**Clostridioides difficile Membrane protein (CD630_18950)**

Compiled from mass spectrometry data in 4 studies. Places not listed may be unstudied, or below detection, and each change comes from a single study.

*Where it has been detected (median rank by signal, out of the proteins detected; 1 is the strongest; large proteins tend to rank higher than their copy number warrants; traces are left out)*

cultured cells | rank 260 of 1600 (3 studies, 250 to 280)
cultured cells (Clostridioides difficile with Agathobacter rectalis) | rank 410 of 1700 (1 study)

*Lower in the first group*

co-culture with Agathobacter rectalis vs mono-culture, in Clostridioides difficile 630 grown anaerobically in mGAM medium: 1.8x (n=4)
spores vs vegetative cells, in spores of Clostridioides difficile 630 vs vegetative cells of Clostridioides difficile 630 grown in culture: 26x (n=3)